Deoxyuridine 5-triphosphate nucleotidohydrolase (CgPICR_001493), Cricetulus griseus

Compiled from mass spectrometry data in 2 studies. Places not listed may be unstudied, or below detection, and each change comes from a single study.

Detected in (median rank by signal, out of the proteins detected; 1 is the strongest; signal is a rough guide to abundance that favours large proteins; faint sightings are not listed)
* V79 cells; rank 580 of 2200 (1 study)
* CHO cells; rank 640 of 1100 (1 study)

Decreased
* concentrated feed (hyperosmolality) vs control medium addition, day 6, in CHO DP-12 cells in fed-batch suspension culture, day 6: 2.2x (n=4)